Title: Cecal cationic metabolites in mice housed at 36 °C versus 22 °C

Mice were kept for 7 days at 36 °C, which raises their basal body temperature above 38 °C, or at a standard 22 °C. Cecal contents were analysed by capillary electrophoresis–mass spectrometry in positive ion mode. The study links heat exposure to increased microbial bile acid production and resistance to respiratory viral infection.

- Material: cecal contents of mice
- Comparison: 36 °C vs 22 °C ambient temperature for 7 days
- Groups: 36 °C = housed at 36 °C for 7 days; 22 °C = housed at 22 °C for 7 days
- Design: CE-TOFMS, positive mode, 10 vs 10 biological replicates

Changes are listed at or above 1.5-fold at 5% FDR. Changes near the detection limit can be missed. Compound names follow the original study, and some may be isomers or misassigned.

Of 135 compounds tested, 6 were higher and 10 lower in “36 °C” than in “22 °C”.

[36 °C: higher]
molecule	fold	replicates agreeing
Sarcosine	3.4x	7/10
Putrescine	2x	9/10
N,N-Dimethylglycine	2x	8/8
5-Aminopentanoic acid	1.9x	8/10
Taurine	1.6x	10/10
GABA	1.5x	9/10

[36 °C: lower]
metabolite	fold	replicates agreeing
Thiamine	6.9x	10/10
Creatine	1.9x	10/10
Phosphorylcholine	1.9x	9/10
2-Aminoadipic acid	1.6x	10/10
CAR 2:0	1.6x	10/10
Homoserine	1.6x	10/10
Glutamine	1.6x	10/10
S-Adenosylhomocysteine	1.6x	9/10
5'-Methylthioadenosine	1.5x	9/10
Guanine	1.5x	10/10

Several bacterial fermentation products rise in heat-exposed mice, including putrescine, 5-aminopentanoic acid and GABA. Sarcosine and N,N-dimethylglycine, both products of choline and betaine breakdown, also rise, while phosphorylcholine falls. The strong drop in thiamine may partly reflect lower food intake in mice kept in the heat.